## Xenopus tropicalis rab11a (RAB11A, member RAS oncogene family)

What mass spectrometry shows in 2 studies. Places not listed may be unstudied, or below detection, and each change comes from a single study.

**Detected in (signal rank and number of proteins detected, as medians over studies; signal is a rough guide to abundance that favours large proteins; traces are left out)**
toe tip with claw [rank 680 of 2100 (1 study)]
toe tip [rank 750 of 2300 (1 study)]
embryo [rank 830 of 1900 (1 study)]
back skin [rank 1100 of 2100 (1 study)]

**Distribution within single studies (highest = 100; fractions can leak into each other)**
toe tip with claw 100, toe tip 82, back skin 38

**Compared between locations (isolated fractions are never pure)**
clawed inner toe tips vs back skin, in Xenopus tropicalis: 2.4x higher (n=3)